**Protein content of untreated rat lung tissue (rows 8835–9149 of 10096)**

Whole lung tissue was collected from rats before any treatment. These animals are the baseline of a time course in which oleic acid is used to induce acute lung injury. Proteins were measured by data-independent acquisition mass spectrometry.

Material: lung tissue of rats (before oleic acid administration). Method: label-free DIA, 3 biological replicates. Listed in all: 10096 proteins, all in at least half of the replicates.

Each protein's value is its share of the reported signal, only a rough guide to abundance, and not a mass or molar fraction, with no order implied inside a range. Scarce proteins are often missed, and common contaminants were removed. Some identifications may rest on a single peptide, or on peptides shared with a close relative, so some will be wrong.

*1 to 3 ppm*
• Abhd17a – Alpha/beta hydrolase domain-containing protein 17A
• ABRAXAS1 – BRCA1-A complex subunit Abraxas 1
• Abtb3 – Ankyrin repeat and BTB domain containing 3
• AC112350.1 – Thymidine kinase
• Adamts18 – ADAM metallopeptidase with thrombospondin type 1 motif, 18
• Adamtsl5 – ADAMTS-like 5
• Adgre1 – Adhesion G protein-coupled receptor E2
• Adgrg1 – Adhesion G-protein coupled receptor G1
• Adipoq – 30 kDa adipocyte complement-related protein
• Adnp2 – ADNP homeobox 2
• Ahi1 – Jouberin
• Alg1 – ALG1, chitobiosyldiphosphodolichol beta-mannosyltransferase
• Alg6 – Dolichyl pyrophosphate Man9GlcNAc2 alpha-1,3-glucosyltransferase
• Alkbh1 – AlkB homolog 1, histone H2A dioxygenase
• Alkbh5 – RNA demethylase ALKBH5
• Anapc10 – Anaphase-promoting complex subunit 10
• Anapc16 – Anaphase-promoting complex subunit 16
• Angptl3 – Angiopoietin-like 3
• Ankrd10 – Ankyrin repeat domain 10
• Ankrd12 – Ankyrin repeat domain 12
• Anln – Anillin, actin binding protein
• Aopep – Aminopeptidase O
• Arhgef37 – Rho guanine nucleotide exchange factor 37
• Arrdc3 – Arrestin domain-containing protein 3
• Asb1 – Ankyrin repeat and SOCS box-containing 1
• Asb13 – Ankyrin repeat and SOCS box-containing 13
• Atad2 – ATPase family, AAA domain containing 2
• Atf6 – Cyclic AMP-dependent transcription factor ATF-6 alpha
• Axin1 – Axin-1
• B3galnt1 – UDP-GalNAc:beta-1,3-N-acetylgalactosaminyltransferase 1
• B3galnt2 – Hexosyltransferase
• Bach2 – BTB domain and CNC homolog 2
• Baz2b – Bromodomain adjacent to zinc finger domain, 2B
• Bicd1 – BICD cargo adaptor 1
• Birc3 – Baculoviral IAP repeat-containing 3
• Bnip3 – BCL2 interacting protein 3
• C1qa – Complement C1q subcomponent subunit A
• Car14 – Carbonic anhydrase 14
• Cbx7 – Chromobox protein homolog 7
• Ccdc28b – Coiled coil domain containing 28B
• Ccm2l – CCM2 like scaffold protein
• Ccnl1 – Cyclin-L1
• Ccnt2 – Cyclin T2
• Cd247 – T-cell surface glycoprotein CD3 zeta chain
• Cd300le – Cd300 molecule-like family member E
• Cd6 – Cd6 molecule
• Cd63 – CD63 antigen
• Cdc42ep3 – CDC42 effector protein 3
• Cdh4 – Cadherin-4
• Cdk10 – Cyclin-dependent kinase 10
• Cenpc – Centromere protein C
• Cep78 – Centrosomal protein 78
• Ces2e – Pyrethroid hydrolase Ces2e
• Chn2 – Beta-chimaerin
• Chodl – Chondrolectin
• Chst3 – Carbohydrate sulfotransferase 3
• Clec4f – C-type lectin domain family 4 member F
• Cnnm2 – Metal transporter CNNM2
• Cop1 – COP1, E3 ubiquitin ligase
• Cox19 – Cytochrome c oxidase assembly protein COX19
• Cpne4 – Copine 4
• Cracr2a – Calcium release activated channel regulator 2A
• Crmp1 – Dihydropyrimidinase-related protein 1
• Cry1 – Cryptochrome-1
• Cthrc1 – Collagen triple helix repeat-containing protein 1
• Ctsw – Cathepsin W
• Cxhxorf38 – RGD1565685 protein
• Cyb561 – Transmembrane ascorbate-dependent reductase CYB561
• Cyp4f6 – Cytochrome P450 4F6
• Dagla – Diacylglycerol lipase-alpha
• Dapp1 – Dual adaptor of phosphotyrosine and 3-phosphoinositides 1
• Daw1 – Dynein assembly factor with WD repeat domains 1
• Ddb2 – DNA damage-binding protein 2
• Depdc7 – DEP domain-containing protein 7
• Dgkg – Diacylglycerol kinase gamma
• Dhdds – Alkyl transferase
• Dipk1b – Divergent protein kinase domain 1B
• Dnai3 – Dynein axonemal intermediate chain 3
• Dnai7 – Dynein axonemal intermediate chain 7
• Dolk – dolichol kinase
• Dusp9 – Dual specificity protein phosphatase
• Efcab2 – EF-hand calcium binding domain 2
• Elane – Elastase, neutrophil expressed
• Emsy – EMSY transcriptional repressor, BRCA2 interacting
• ENSRNOG00000062624 – Protein max
• ENSRNOG00000063193 – Ig-like domain-containing protein
• ENSRNOG00000063523 – Ig-like domain-containing protein
• ENSRNOG00000064697 – Ig-like domain-containing protein
• ENSRNOG00000066082 – Ig-like domain-containing protein
• ENSRNOG00000066958 – Uncharacterized protein
• ENSRNOG00000067516 – Ig-like domain-containing protein
• ENSRNOG00000069071 – Ig-like domain-containing protein
• Epas1 – Endothelial PAS domain-containing protein 1
• Eral1 – GTPase Era, mitochondrial
• Eva1c – Eva-1 homolog C
• Fam20c – FAM20C
• Fam81b – Family with sequence similarity 81, member B
• Fastkd3 – FAST kinase domain-containing protein 3, mitochondrial
• Fbxl4 – F-box and leucine-rich repeat protein 4
• Fbxo27 – F-box protein 27
• Fbxo9 – F-box only protein 9
• Fdx2 – Ferredoxin-2, mitochondrial
• Fibin – Fin bud initiation factor homolog
• Flt4 – Vascular endothelial growth factor receptor 3
• Foxn3 – Forkhead box protein N3
• Foxp4 – Forkhead box P4
• Foxs1 – Forkhead box S1
• Fth1-ps5 – Ferritin
• Fzd4 – Frizzled-4
• Galnt11 – Polypeptide N-acetylgalactosaminyltransferase 11
• Gls2 – Glutaminase liver isoform, mitochondrial
• Gnat3 – Guanine nucleotide-binding protein G(t) subunit alpha-3
• Gpr146 – G protein-coupled receptor 146
• Gramd1a – Protein Aster-A
• Gxylt2 – UDP-D-xylose:beta-D-glucoside alpha-1,3-D-xylosyltransferase
• Hells – Helicase, lymphoid specific
• Hipk3 – Homeodomain-interacting protein kinase 3
• Hmgn3 – High mobility group nucleosome-binding domain-containing protein 3
• Id3 – DNA-binding protein inhibitor ID-3
• Ift46 – Intraflagellar transport protein 46 homolog
• Ikzf5 – Zinc finger protein Pegasus
• Il10rb – Interleukin 10 receptor subunit beta
• Inpp5e – Phosphatidylinositol polyphosphate 5-phosphatase type IV
• Iqck – IQ motif containing K
• Isy1 – Pre-mRNA-splicing factor ISY1 homolog
• Itpka – Inositol-trisphosphate 3-kinase A
• Kcnj8 – ATP-sensitive inward rectifier potassium channel 8
• Kcnk1 – Potassium channel subfamily K member 1
• Kdm4c – [histone H3]-trimethyl-L-lysine(9) demethylase
• Kdm5b – [histone H3]-trimethyl-L-lysine(4) demethylase
• Klf3 – KLF transcription factor 3
• Klhl5 – Kelch-like family member 5
• Krtdap – Keratinocyte differentiation-associated protein
• LOC102546572 – Zinc finger protein 709-like
• Loxl2 – Lysyl oxidase homolog 2
• Lrat – Lecithin retinol acyltransferase
• Lrig1 – Leucine-rich repeats and immunoglobulin-like domains 1
• Lrmda – Leucine rich melanocyte differentiation associated
• Lrrc14 – Leucine-rich repeat-containing protein 14
• Lrrc34 – Leucine-rich repeat-containing protein 34
• Lrrc74b – Leucine rich repeat containing 74B
• Ly6g6f – Lymphocyte antigen 6 complex locus protein G6f
• Macir – Macrophage immunometabolism regulator
• Marchf6 – RING-type E3 ubiquitin transferase
• Mbnl3 – Muscleblind-like splicing regulator 3
• Mctp1 – Multiple C2 and transmembrane domain-containing protein 1
• Med25 – Mediator of RNA polymerase II transcription subunit 25
• Metap1d – Methionine aminopeptidase
• Mettl18 – Histidine protein methyltransferase 1 homolog
• Mfsd8 – Major facilitator superfamily domain containing 8
• Mfsd9 – Major facilitator superfamily domain containing 9
• Mknk2 – MAP kinase-interacting serine/threonine-protein kinase 2
• Mmp19 – Matrix metallopeptidase 19
• Mob3b – MOB kinase activator 3B
• Mphosph6 – M phase phosphoprotein 6
• Mrpl10 – Large ribosomal subunit protein uL10m
• Mrps12 – Small ribosomal subunit protein uS12m
• Ms4a6b – Membrane-spanning 4-domains, subfamily A, member 6B
• Msrb1 – Methionine-R-sulfoxide reductase B1
• Mtmr11 – Myotubularin related protein 11
• Myrip – Rab effector MyRIP
• N6amt1 – N-6 adenine-specific DNA methyltransferase 1
• Naa40 – N-alpha-acetyltransferase 40
• Nbr1 – Next to BRCA1 gene 1 protein
• Ndfip2 – Nedd4 family interacting protein 2
• Nip7 – 60S ribosome subunit biogenesis protein NIP7 homolog
• Nkap – NF-kappa-B-activating protein
• Nlrc5 – NLR family, CARD domain containing 5
• Noc3l – Nucleolar complex protein 3 homolog
• Nuak1 – non-specific serine/threonine protein kinase
• Nusap1 – Nucleolar and spindle associated protein 1
• Oas3 – 2'-5'-oligoadenylate synthase 3
• Otud7a – ubiquitinyl hydrolase 1
• Oxld1 – Oxidoreductase-like domain containing 1
• P2ry1 – P2Y purinoceptor 1
• P2ry2 – P2Y purinoceptor 2
• P4htm – Prolyl 4-hydroxylase, transmembrane
• Papolg – polynucleotide adenylyltransferase
• Pde9a – High affinity cGMP-specific 3',5'-cyclic phosphodiesterase 9A
• Pdzrn3 – E3 ubiquitin-protein ligase PDZRN3
• Pex11a – Peroxisomal membrane protein 11A
• Pfkfb1 – 6-phosphofructo-2-kinase/fructose-2,6-bisphosphatase 1
• Pigb – Mannosyltransferase
• Pik3ip1 – Phosphoinositide-3-kinase-interacting protein 1
• Pik3r5 – Phosphoinositide 3-kinase regulatory subunit 5
• Plch1 – Phosphoinositide phospholipase C
• Plekhb2 – Pleckstrin homology domain containing B2
• Plekhg2 – Pleckstrin homology and RhoGEF domain containing G2
• Pnisr – PNN interacting serine and arginine rich protein
• Pnpla4 – Patatin like phospholipase domain containing 4
• Podxl2 – Podocalyxin-like 2
• Poll – DNA polymerase lambda
• Polr1h – DNA-directed RNA polymerase I subunit RPA12
• Ppm1m – Protein phosphatase, Mg2+/Mn2+ dependent, 1M
• Prob1 – Proline-rich basic protein 1
• Prr14l – Proline rich 14-like
• Prtfdc1 – Phosphoribosyl transferase domain containing 1
• Prune2 – Protein prune homolog 2
• Ptov1 – Prostate tumor-overexpressed gene 1 protein homolog
• Q66H33 – Uncharacterized protein C3orf38 homolog
• R3hcc1l – R3H domain and coiled-coil containing 1-like
• Rab20 – RAB20, member RAS oncogene family
• Racgap1 – Rac GTPase-activating protein 1
• Rad17 – RAD17 checkpoint clamp loader component
• Rai1 – Retinoic acid induced 1
• Rasgrp4 – RAS guanyl-releasing protein 4
• Rbp7 – Retinol binding protein 7
• Rchy1 – Ring finger and CHY zinc finger domain containing 1
• Retreg2 – Reticulophagy regulator 2
• Rfx2 – DNA-binding protein RFX2
• Rfx3 – Transcription factor RFX3
• Rfxap – Regulatory factor X-associated protein
• Rhobtb3 – Rho-related BTB domain containing 3
• Ric8b – Chaperone Ric-8B
• Rnf145 – RING finger protein 145
• Rnf2 – E3 ubiquitin-protein ligase RING2
• Rnf41 – E3 ubiquitin-protein ligase NRDP1
• Rpap2 – RNA polymerase II subunit B1 CTD phosphatase Rpap2
• Rpgr-ps1 – Retinitis pigmentosa GTPase regulator, pseudogene 1
• Rps19bp1 – Active regulator of SIRT1
• Rps27 – Small ribosomal subunit protein eS27
• Rrn3 – RRN3 homolog, RNA polymerase I transcription factor
• Rrp8 – Ribosomal RNA-processing protein 8
• RT1-DOa – RT1 class II, DO alpha
• RT1-N3 – RT1 class Ib, locus N3
• RT1-O1l1 – RT1 class I, locus CE3
• Runx1 – Runt-related transcription factor 1
• Ryk – Protein kinase-related protein
• Saxo2 – Stabilizer of axonemal microtubules 2
• Scand1 – SCAN domain-containing protein 1
• Scimp – SLP adaptor and CSK interacting membrane protein
• Scn4a – Sodium channel protein type 4 subunit alpha
• Sec22a – Vesicle-trafficking protein SEC22a
• Sema3d – Semaphorin 3D
• Sema3f – Semaphorin 3F
• Sema4d – Semaphorin 4D
• Sema5a – Semaphorin-5A
• Senp2 – Sentrin-specific protease 2
• Sfn – Stratifin
• Sfrp2 – Secreted frizzled-related protein 2
• Sgsm3 – Small G protein signaling modulator 3
• Sh3bp5 – SH3 domain-binding protein 5
• Sh3gl2 – Endophilin-A1
• Sh3gl3 – Endophilin-A3
• Six5 – SIX homeobox 5
• Ski – Ski oncogene
• Slc20a1 – Sodium-dependent phosphate transporter 1
• Slc22a8 – Organic anion transporter 3
• Slc23a4 – Similar to Solute carrier family 23, member 2 (Sodium-dependent vitamin C transporter 2)
• Slc25a38 – Mitochondrial glycine transporter
• Slc25a44 – Solute carrier family 25, member 44
• Slc38a2 – Sodium-coupled neutral amino acid symporter 2
• Slc39a9 – Zinc transporter ZIP9
• Slc7a2 – Cationic amino acid transporter 2
• Smad6 – Mothers against decapentaplegic homolog
• Smpd3 – Sphingomyelin phosphodiesterase 3
• Snx13 – Sorting nexin 13
• Stum – Stum, mechanosensory transduction mediator homolog
• Tab3 – TGF-beta activated kinase 1 (MAP3K7) binding protein 3
• Taf12 – Transcription initiation factor TFIID subunit 12
• Tars3 – threonine--tRNA ligase
• Tbc1d16 – TBC1 domain family, member 16
• Tcaf1 – TRPM8 channel-associated factor 1
• Tepsin – AP-4 complex accessory subunit Tepsin
• Tifa – TRAF-interacting protein with FHA domain-containing protein A
• Tifab – TRAF-interacting protein with FHA domain-containing protein B
• Tle2 – TLE family member 2, transcriptional corepressor
• Tlr6 – Toll-like receptor
• Tlr7 – Toll-like receptor 7
• Tmem14c – Transmembrane protein 14C
• Tmem160 – Transmembrane protein 160
• Tmem186 – Transmembrane protein 186
• Tmem205 – Transmembrane protein 205
• Tmem86a – lysoplasmalogenase
• Tmtc2 – dolichyl-phosphate-mannose--protein mannosyltransferase
• Tmtc4 – dolichyl-phosphate-mannose--protein mannosyltransferase
• Tnfaip1 – BTB/POZ domain-containing adapter for CUL3-mediated RhoA degradation protein 2
• Tnfrsf12a – TNF receptor superfamily member 12A
• Tnrc6a – Trinucleotide repeat containing adaptor 6A
• Topbp1 – DNA topoisomerase II binding protein 1
• Tor3a – Torsin-3A
• Traf3 – TNF receptor-associated factor
• Traf3ip2 – Traf3 interacting protein 2
• Trak2 – Trafficking kinesin-binding protein 2
• Trit1 – tRNA dimethylallyltransferase
• Tsen54 – tRNA splicing endonuclease subunit 54
• Tspan5 – Tetraspanin-5
• Ttc23 – Tetratricopeptide repeat protein 23
• Ttc39a – Tetratricopeptide repeat domain 39A
• Tti2 – TELO2-interacting protein 2
• Ttk – Ttk protein kinase
• Twnk – Twinkle mtDNA helicase
• Ube2c – Ubiquitin-conjugating enzyme E2 C
• Ubn1 – Ubinuclein 1
• Ubn2 – Ubinuclein-2
• Ubtd2 – Ubiquitin domain containing 2
• Ubxn8 – UBX domain protein 8
• Usp31 – ubiquitinyl hydrolase 1
• Usp33 – Ubiquitin carboxyl-terminal hydrolase
• Usp9y – ubiquitinyl hydrolase 1
• Wdr73 – WD repeat domain 73
• Wdtc1 – WD and tetratricopeptide repeats 1
• Yju2b – Probable splicing factor YJU2B
• Zbtb16 – Promyelocytic leukemia zinc finger protein
• Zbtb40 – Zinc finger and BTB domain containing 40
• Zcchc2 – Zinc finger CCHC domain-containing protein 2
• Zfp362 – Zinc finger protein 362
• Zfp444 – Zinc finger protein 444
• Zfp580 – Zinc finger protein 580
• Zfp618 – Zinc finger protein 618
• Zfp869 – Zinc finger protein 869
• Zfpm1 – Zinc finger protein, multitype 1
• Znf414 – Zinc finger protein 414
• Znf431l1 – Sperm motility kinase X-like
• Znf865 – Zinc finger protein 865